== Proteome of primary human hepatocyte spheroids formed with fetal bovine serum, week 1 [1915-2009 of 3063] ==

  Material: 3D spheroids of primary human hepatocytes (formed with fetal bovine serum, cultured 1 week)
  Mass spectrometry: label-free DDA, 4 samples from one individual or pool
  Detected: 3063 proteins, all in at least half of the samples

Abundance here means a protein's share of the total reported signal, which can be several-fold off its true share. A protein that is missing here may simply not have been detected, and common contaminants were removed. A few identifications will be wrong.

{"Rank": 1915, "Gene": "HP1BP3", "Protein id": "Q5SSJ5", "Name": "Heterochromatin protein 1-binding protein 3", "Abundance (ppm)": 47, "Found in": "4/4"}
{"Rank": 1916, "Gene": "STK24", "Protein id": "Q9Y6E0", "Name": "Serine/threonine-protein kinase 24", "Abundance (ppm)": 47, "Found in": "4/4"}
{"Rank": 1917, "Gene": "PAXX", "Protein id": "Q9BUH6", "Name": "Protein PAXX", "Abundance (ppm)": 47, "Found in": "4/4"}
{"Rank": 1918, "Gene": "MBNL1", "Protein id": "Q9NR56", "Name": "Muscleblind-like protein 1", "Abundance (ppm)": 47, "Found in": "4/4"}
{"Rank": 1919, "Gene": "TMEM167A", "Protein id": "Q8TBQ9", "Name": "Protein kish-A", "Abundance (ppm)": 47, "Found in": "4/4"}
{"Rank": 1920, "Gene": "UBA5", "Protein id": "Q9GZZ9", "Name": "Ubiquitin-like modifier-activating enzyme 5", "Abundance (ppm)": 47, "Found in": "3/4"}
{"Rank": 1921, "Gene": "ECPAS", "Protein id": "Q5VYK3", "Name": "Proteasome adapter and scaffold protein ECM29", "Abundance (ppm)": 46, "Found in": "4/4"}
{"Rank": 1922, "Gene": "DDX19A/DDX19B", "Protein id": "Q9NUU7", "Name": "ATP-dependent RNA helicase DDX19A", "Abundance (ppm)": 46, "Found in": "4/4"}
{"Rank": 1923, "Gene": "TMEM97", "Protein id": "Q5BJF2", "Name": "Sigma intracellular receptor 2", "Abundance (ppm)": 46, "Found in": "2/4"}
{"Rank": 1924, "Gene": "TJP2", "Protein id": "Q9UDY2", "Name": "Tight junction protein 2", "Abundance (ppm)": 46, "Found in": "4/4"}
{"Rank": 1925, "Gene": "TMPO", "Protein id": "P42167", "Name": "Lamina-associated polypeptide 2, isoforms beta/gamma", "Abundance (ppm)": 46, "Found in": "4/4"}
{"Rank": 1926, "Gene": "SRI", "Protein id": "P30626", "Name": "Sorcin", "Abundance (ppm)": 46, "Found in": "4/4"}
{"Rank": 1927, "Gene": "CDK5", "Protein id": "Q00535", "Name": "Cyclin-dependent kinase 5", "Abundance (ppm)": 46, "Found in": "3/4"}
{"Rank": 1928, "Gene": "MRPS35", "Protein id": "P82673", "Name": "Small ribosomal subunit protein mS35", "Abundance (ppm)": 46, "Found in": "4/4"}
{"Rank": 1929, "Gene": "FUNDC2", "Protein id": "Q9BWH2", "Name": "FUN14 domain-containing protein 2", "Abundance (ppm)": 46, "Found in": "4/4"}
{"Rank": 1930, "Gene": "LDHB", "Protein id": "P07195", "Name": "L-lactate dehydrogenase B chain", "Abundance (ppm)": 46, "Found in": "4/4"}
{"Rank": 1931, "Gene": "RTCA", "Protein id": "O00442", "Name": "RNA 3'-terminal phosphate cyclase", "Abundance (ppm)": 46, "Found in": "4/4"}
{"Rank": 1932, "Gene": "API5", "Protein id": "Q9BZZ5", "Name": "Apoptosis inhibitor 5", "Abundance (ppm)": 46, "Found in": "4/4"}
{"Rank": 1933, "Gene": "ABHD2", "Protein id": "P08910", "Name": "Monoacylglycerol lipase ABHD2", "Abundance (ppm)": 46, "Found in": "3/4"}
{"Rank": 1934, "Gene": "CROT", "Protein id": "Q9UKG9", "Name": "Peroxisomal carnitine O-octanoyltransferase", "Abundance (ppm)": 46, "Found in": "4/4"}
{"Rank": 1935, "Gene": "GAR1", "Protein id": "Q9NY12", "Name": "H/ACA ribonucleoprotein complex subunit 1", "Abundance (ppm)": 46, "Found in": "3/4"}
{"Rank": 1936, "Gene": "TRIP6", "Protein id": "Q15654", "Name": "Thyroid receptor-interacting protein 6", "Abundance (ppm)": 46, "Found in": "4/4"}
{"Rank": 1937, "Gene": "ENDOG", "Protein id": "Q14249", "Name": "Endonuclease G, mitochondrial", "Abundance (ppm)": 46, "Found in": "4/4"}
{"Rank": 1938, "Gene": "PLIN3", "Protein id": "O60664", "Name": "Perilipin-3", "Abundance (ppm)": 46, "Found in": "4/4"}
{"Rank": 1939, "Gene": "FCGRT", "Protein id": "P55899", "Name": "IgG receptor FcRn large subunit p51", "Abundance (ppm)": 46, "Found in": "4/4"}
{"Rank": 1940, "Gene": "EIF2B5", "Protein id": "Q13144", "Name": "Translation initiation factor eIF2B subunit epsilon", "Abundance (ppm)": 46, "Found in": "4/4"}
{"Rank": 1941, "Gene": "SEPTIN10", "Protein id": "Q9P0V9", "Name": "Septin-10", "Abundance (ppm)": 46, "Found in": "4/4"}
{"Rank": 1942, "Gene": "PTGR2", "Protein id": "Q8N8N7", "Name": "Prostaglandin reductase 2", "Abundance (ppm)": 46, "Found in": "4/4"}
{"Rank": 1943, "Gene": "CYP2B6", "Protein id": "P20813", "Name": "Cytochrome P450 2B6", "Abundance (ppm)": 45, "Found in": "4/4"}
{"Rank": 1944, "Gene": "CYP2C19", "Protein id": "P33261", "Name": "Cytochrome P450 2C19", "Abundance (ppm)": 45, "Found in": "4/4"}
{"Rank": 1945, "Gene": "PSMB9", "Protein id": "P28065", "Name": "Proteasome subunit beta type-9", "Abundance (ppm)": 45, "Found in": "4/4"}
{"Rank": 1946, "Gene": "AP3D1", "Protein id": "O14617", "Name": "AP-3 complex subunit delta-1", "Abundance (ppm)": 45, "Found in": "4/4"}
{"Rank": 1947, "Gene": "ATP6V1H", "Protein id": "Q9UI12", "Name": "V-type proton ATPase subunit H", "Abundance (ppm)": 45, "Found in": "4/4"}
{"Rank": 1948, "Gene": "PAFAH1B1", "Protein id": "P43034", "Name": "Platelet-activating factor acetylhydrolase IB subunit beta", "Abundance (ppm)": 45, "Found in": "4/4"}
{"Rank": 1949, "Gene": "STAT6", "Protein id": "P42226", "Name": "Signal transducer and activator of transcription 6", "Abundance (ppm)": 45, "Found in": "4/4"}
{"Rank": 1950, "Gene": "PRMT5", "Protein id": "O14744", "Name": "Protein arginine N-methyltransferase 5", "Abundance (ppm)": 45, "Found in": "4/4"}
{"Rank": 1951, "Gene": "IFIT1", "Protein id": "P09914", "Name": "Antiviral innate immune response effector IFIT1", "Abundance (ppm)": 45, "Found in": "4/4"}
{"Rank": 1952, "Gene": "GIPC2", "Protein id": "Q8TF65", "Name": "PDZ domain-containing protein GIPC2", "Abundance (ppm)": 45, "Found in": "2/4"}
{"Rank": 1953, "Gene": "RAB21", "Protein id": "Q9UL25", "Name": "Ras-related protein Rab-21", "Abundance (ppm)": 45, "Found in": "4/4"}
{"Rank": 1954, "Gene": "COQ3", "Protein id": "Q9NZJ6", "Name": "Ubiquinone biosynthesis O-methyltransferase, mitochondrial", "Abundance (ppm)": 45, "Found in": "4/4"}
{"Rank": 1955, "Gene": "YES1/SRC", "Protein id": "P07947", "Name": "Tyrosine-protein kinase Yes", "Abundance (ppm)": 45, "Found in": "4/4"}
{"Rank": 1956, "Gene": "LONP2", "Protein id": "Q86WA8", "Name": "Lon protease homolog 2, peroxisomal", "Abundance (ppm)": 45, "Found in": "4/4"}
{"Rank": 1957, "Gene": "DAP3", "Protein id": "P51398", "Name": "Small ribosomal subunit protein mS29", "Abundance (ppm)": 45, "Found in": "4/4"}
{"Rank": 1958, "Gene": "CGN", "Protein id": "Q9P2M7", "Name": "Cingulin", "Abundance (ppm)": 45, "Found in": "4/4"}
{"Rank": 1959, "Gene": "RANGAP1", "Protein id": "P46060", "Name": "Ran GTPase-activating protein 1", "Abundance (ppm)": 45, "Found in": "4/4"}
{"Rank": 1960, "Gene": "DTYMK", "Protein id": "P23919", "Name": "Thymidylate kinase", "Abundance (ppm)": 44, "Found in": "4/4"}
{"Rank": 1961, "Gene": "DCUN1D1", "Protein id": "Q96GG9", "Name": "DCN1-like protein 1", "Abundance (ppm)": 44, "Found in": "4/4"}
{"Rank": 1962, "Gene": "DHRS7B", "Protein id": "Q6IAN0", "Name": "Dehydrogenase/reductase SDR family member 7B", "Abundance (ppm)": 44, "Found in": "4/4"}
{"Rank": 1963, "Gene": "MRPL1", "Protein id": "Q9BYD6", "Name": "Large ribosomal subunit protein uL1m", "Abundance (ppm)": 44, "Found in": "4/4"}
{"Rank": 1964, "Gene": "MOCOS", "Protein id": "Q96EN8", "Name": "Molybdenum cofactor sulfurase", "Abundance (ppm)": 44, "Found in": "4/4"}
{"Rank": 1965, "Gene": "PRG4", "Protein id": "Q92954", "Name": "Proteoglycan 4", "Abundance (ppm)": 44, "Found in": "4/4"}
{"Rank": 1966, "Gene": "ACOT12", "Protein id": "Q8WYK0", "Name": "Acetyl-coenzyme A thioesterase", "Abundance (ppm)": 44, "Found in": "4/4"}
{"Rank": 1967, "Gene": "DYNC1LI1", "Protein id": "Q9Y6G9", "Name": "Cytoplasmic dynein 1 light intermediate chain 1", "Abundance (ppm)": 44, "Found in": "4/4"}
{"Rank": 1968, "Gene": "WASHC5", "Protein id": "Q12768", "Name": "WASH complex subunit 5", "Abundance (ppm)": 44, "Found in": "4/4"}
{"Rank": 1969, "Gene": "STXBP3", "Protein id": "O00186", "Name": "Syntaxin-binding protein 3", "Abundance (ppm)": 44, "Found in": "4/4"}
{"Rank": 1970, "Gene": "TJP1", "Protein id": "Q07157", "Name": "Tight junction protein 1", "Abundance (ppm)": 44, "Found in": "4/4"}
{"Rank": 1971, "Gene": "GMPPB", "Protein id": "Q9Y5P6", "Name": "Mannose-1-phosphate guanylyltransferase catalytic subunit beta", "Abundance (ppm)": 44, "Found in": "4/4"}
{"Rank": 1972, "Gene": "DLG1", "Protein id": "Q12959", "Name": "Disks large homolog 1", "Abundance (ppm)": 44, "Found in": "4/4"}
{"Rank": 1973, "Gene": "CAMK2D", "Protein id": "Q13557", "Name": "Calcium/calmodulin-dependent protein kinase type II subunit delta", "Abundance (ppm)": 44, "Found in": "4/4"}
{"Rank": 1974, "Gene": "SH3BGRL2", "Protein id": "Q9UJC5", "Name": "SH3 domain-binding glutamic acid-rich-like protein 2", "Abundance (ppm)": 44, "Found in": "3/4"}
{"Rank": 1975, "Gene": "SLC30A1", "Protein id": "Q9Y6M5", "Name": "Proton-coupled zinc antiporter SLC30A1", "Abundance (ppm)": 44, "Found in": "4/4"}
{"Rank": 1976, "Gene": "CD99", "Protein id": "P14209", "Name": "CD99 antigen", "Abundance (ppm)": 44, "Found in": "4/4"}
{"Rank": 1977, "Gene": "LGMN", "Protein id": "Q99538", "Name": "Legumain", "Abundance (ppm)": 44, "Found in": "3/4"}
{"Rank": 1978, "Gene": "ALG5", "Protein id": "Q9Y673", "Name": "Dolichyl-phosphate beta-glucosyltransferase", "Abundance (ppm)": 43, "Found in": "4/4"}
{"Rank": 1979, "Gene": "BABAM2", "Protein id": "Q9NXR7", "Name": "BRISC and BRCA1-A complex member 2", "Abundance (ppm)": 43, "Found in": "4/4"}
{"Rank": 1980, "Gene": "GNA13", "Protein id": "Q14344", "Name": "Guanine nucleotide-binding protein subunit alpha-13", "Abundance (ppm)": 43, "Found in": "4/4"}
{"Rank": 1981, "Gene": "SP100", "Protein id": "P23497", "Name": "Nuclear autoantigen Sp-100", "Abundance (ppm)": 43, "Found in": "4/4"}
{"Rank": 1982, "Gene": "APOL1", "Protein id": "O14791", "Name": "Apolipoprotein L1", "Abundance (ppm)": 43, "Found in": "4/4"}
{"Rank": 1983, "Gene": "NT5E", "Protein id": "P21589", "Name": "5'-nucleotidase", "Abundance (ppm)": 43, "Found in": "4/4"}
{"Rank": 1984, "Gene": "SF3B2", "Protein id": "Q13435", "Name": "Splicing factor 3B subunit 2", "Abundance (ppm)": 43, "Found in": "4/4"}
{"Rank": 1985, "Gene": "RP2", "Protein id": "O75695", "Name": "Protein XRP2", "Abundance (ppm)": 43, "Found in": "4/4"}
{"Rank": 1986, "Gene": "LAD1", "Protein id": "O00515", "Name": "Ladinin-1", "Abundance (ppm)": 43, "Found in": "4/4"}
{"Rank": 1987, "Gene": "DUSP23", "Protein id": "Q9BVJ7", "Name": "Dual specificity protein phosphatase 23", "Abundance (ppm)": 43, "Found in": "4/4"}
{"Rank": 1988, "Gene": "IDH3B", "Protein id": "O43837", "Name": "Isocitrate dehydrogenase [NAD] subunit beta, mitochondrial", "Abundance (ppm)": 43, "Found in": "4/4"}
{"Rank": 1989, "Gene": "PTP4A1/PTP4A2", "Protein id": "Q93096", "Name": "Protein tyrosine phosphatase type IVA 1", "Abundance (ppm)": 43, "Found in": "3/4"}
{"Rank": 1990, "Gene": "SDC4", "Protein id": "P31431", "Name": "Syndecan-4", "Abundance (ppm)": 43, "Found in": "4/4"}
{"Rank": 1991, "Gene": "UGT2A2/UGT2A1", "Protein id": "P0DTE5", "Name": "UDP-glucuronosyltransferase 2A2", "Abundance (ppm)": 43, "Found in": "4/4"}
{"Rank": 1992, "Gene": "CD2AP", "Protein id": "Q9Y5K6", "Name": "CD2-associated protein", "Abundance (ppm)": 43, "Found in": "4/4"}
{"Rank": 1993, "Gene": "MACF1", "Protein id": "Q9UPN3", "Name": "Microtubule-actin cross-linking factor 1, isoforms 1/2/3/4/5", "Abundance (ppm)": 43, "Found in": "4/4"}
{"Rank": 1994, "Gene": "NDUFA11", "Protein id": "Q86Y39", "Name": "NADH dehydrogenase [ubiquinone] 1 alpha subcomplex subunit 11", "Abundance (ppm)": 43, "Found in": "4/4"}
{"Rank": 1995, "Gene": "SRSF10/SRSF12", "Protein id": "O75494", "Name": "Serine/arginine-rich splicing factor 10", "Abundance (ppm)": 43, "Found in": "2/4"}
{"Rank": 1996, "Gene": "MRPS23", "Protein id": "Q9Y3D9", "Name": "Small ribosomal subunit protein mS23", "Abundance (ppm)": 42, "Found in": "4/4"}
{"Rank": 1997, "Gene": "ENPEP", "Protein id": "Q07075", "Name": "Glutamyl aminopeptidase", "Abundance (ppm)": 42, "Found in": "4/4"}
{"Rank": 1998, "Gene": "NIBAN2", "Protein id": "Q96TA1", "Name": "Protein Niban 2", "Abundance (ppm)": 42, "Found in": "4/4"}
{"Rank": 1999, "Gene": "PTGR3", "Protein id": "Q8N4Q0", "Name": "Prostaglandin reductase 3", "Abundance (ppm)": 42, "Found in": "4/4"}
{"Rank": 2000, "Gene": "CTBP1", "Protein id": "Q13363", "Name": "C-terminal-binding protein 1", "Abundance (ppm)": 42, "Found in": "4/4"}
{"Rank": 2001, "Gene": "CD47", "Protein id": "Q08722", "Name": "Leukocyte surface antigen CD47", "Abundance (ppm)": 42, "Found in": "4/4"}
{"Rank": 2002, "Gene": "SNRPF", "Protein id": "P62306", "Name": "Small nuclear ribonucleoprotein F", "Abundance (ppm)": 42, "Found in": "4/4"}
{"Rank": 2003, "Gene": "MVD", "Protein id": "P53602", "Name": "Diphosphomevalonate decarboxylase", "Abundance (ppm)": 42, "Found in": "4/4"}
{"Rank": 2004, "Gene": "SORBS3", "Protein id": "O60504", "Name": "Vinexin", "Abundance (ppm)": 42, "Found in": "3/4"}
{"Rank": 2005, "Gene": "NHLRC3", "Protein id": "Q5JS37", "Name": "NHL repeat-containing protein 3", "Abundance (ppm)": 42, "Found in": "3/4"}
{"Rank": 2006, "Gene": "NAGK", "Protein id": "Q9UJ70", "Name": "N-acetyl-D-glucosamine kinase", "Abundance (ppm)": 42, "Found in": "4/4"}
{"Rank": 2007, "Gene": "TOR1AIP1", "Protein id": "Q5JTV8", "Name": "Torsin-1A-interacting protein 1", "Abundance (ppm)": 42, "Found in": "4/4"}
{"Rank": 2008, "Gene": "RBBP7", "Protein id": "Q16576", "Name": "Histone-binding protein RBBP7", "Abundance (ppm)": 42, "Found in": "4/4"}
{"Rank": 2009, "Gene": "RAB9A", "Protein id": "P51151", "Name": "Ras-related protein Rab-9A", "Abundance (ppm)": 42, "Found in": "4/4"}